Title: Probable glutathione peroxidase 8 (GPX8) in Bos taurus

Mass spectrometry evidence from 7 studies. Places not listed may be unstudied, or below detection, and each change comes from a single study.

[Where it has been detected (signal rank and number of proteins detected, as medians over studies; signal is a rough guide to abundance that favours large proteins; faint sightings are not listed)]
myoblasts  no. 1100 of 4800 (1 study)
testis  no. 1500 of 4400 (1 study)
endometrial epithelial cells  no. 930 of 1700 (1 study)
granulosa cells  no. 1600 of 4100 (1 study)
soft palate epithelial cells (Bos taurus with Foot-and-mouth disease virus)  no. 1400 of 2400 (1 study)
arcuate nucleus  no. 2900 of 4300 (1 study)
kidney  no. 3600 of 5200 (1 study)

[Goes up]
conventional differentiation medium vs undifferentiated myoblasts in myoblast medium — primary bovine myoblast lines derived from skeletal muscle and expanded in culture — 1.5× (n=2)